rbfA (Ribosome-binding factor A), Bacillus subtilis

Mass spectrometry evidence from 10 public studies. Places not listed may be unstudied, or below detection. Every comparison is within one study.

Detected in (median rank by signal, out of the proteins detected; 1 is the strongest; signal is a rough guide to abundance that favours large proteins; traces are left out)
• spores and germinating cells [rank 220 of 1500 (1 study)]
• cultured cells [rank 400 of 1700 (6 studies, 200 to 850)]
• spores [rank 720 of 1500 (2 studies, 390 to 1100)]
• pellicle biofilm [rank 930 of 2500 (1 study)]

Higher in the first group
• 3% ethanol (60 min) vs untreated, in rsbRA/rsbS stop-codon strain — Bacillus subtilis PY79 cells with stop codons in rsbRA and rsbS and deletion of other stressosome components — 2.1-fold (n=3)

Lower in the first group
• 20 h vs 8 h of biofilm growth — pellicle biofilm of Bacillus subtilis NCIB 3610 — 2.7-fold (n=3)
• 32 h vs 8 h of biofilm growth — pellicle biofilm of Bacillus subtilis NCIB 3610 — 2.7-fold (n=3)